**Uracil-DNA degrading factor, isoform B (Ude) in Drosophila melanogaster [Q7KS11]**

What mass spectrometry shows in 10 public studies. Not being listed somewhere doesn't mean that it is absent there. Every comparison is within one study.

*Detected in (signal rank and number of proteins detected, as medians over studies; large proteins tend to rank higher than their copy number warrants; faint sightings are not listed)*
testis: #1400 of 5700 (1 study)
head: #1500 of 5300 (3 studies, 1500 to 2100)
prepupa: #2200 of 6900 (1 study)
S2R+ cells: #1700 of 4200 (1 study)
larva: #2000 of 5100 (2 studies, 1500 to 2400)

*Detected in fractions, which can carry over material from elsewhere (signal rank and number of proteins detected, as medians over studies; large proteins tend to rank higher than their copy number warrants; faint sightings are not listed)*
L2-4 cells, final pellet: #310 of 3300 (1 study)

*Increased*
salm knockdown vs wild type — indirect flight muscles of adult Drosophila melanogaster — 5x (n=2)

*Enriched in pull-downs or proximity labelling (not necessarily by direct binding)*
MIM-Emerald pull-down vs yw control pull-down — anti-GFP pull-downs from salivary glands of third instar Drosophila melanogaster larvae — 5.5x (n=4)